Pseudomonas aeruginosa MOSC domain-containing protein (PA3022)

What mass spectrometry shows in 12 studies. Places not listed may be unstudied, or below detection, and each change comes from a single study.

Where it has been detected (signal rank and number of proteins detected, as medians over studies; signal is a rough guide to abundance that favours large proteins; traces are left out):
cultured cells	rank 670 of 2800 (9 studies, middle half 620 to 1200)
cultured cells (Pseudomonas aeruginosa with Pseudomonas phage phiKZ)	rank 1500 of 3000 (2 studies)
cultured cells (Pseudomonas aeruginosa with Pseudomonas phage WCHPA-P1)	rank 1800 of 3400 (1 study)
intracellular in epithelial cells (Pseudomonas aeruginosa with Homo sapiens)	rank 2500 of 4200 (1 study)

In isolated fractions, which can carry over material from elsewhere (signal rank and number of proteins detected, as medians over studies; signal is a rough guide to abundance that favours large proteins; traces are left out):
cultured cells, cell surface	rank 260 of 930 (1 study)

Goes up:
hydrogen peroxide (2 h) vs untreated 2 h control — Pseudomonas aeruginosa clinical isolate LESB58 grown in cation-adjusted Mueller-Hinton broth — 1.9x (n=4)

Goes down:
oxaborole-resistant mutant 11 vs wild type — Pseudomonas aeruginosa cultured in LB medium to early stationary phase — 1.9x (n=4)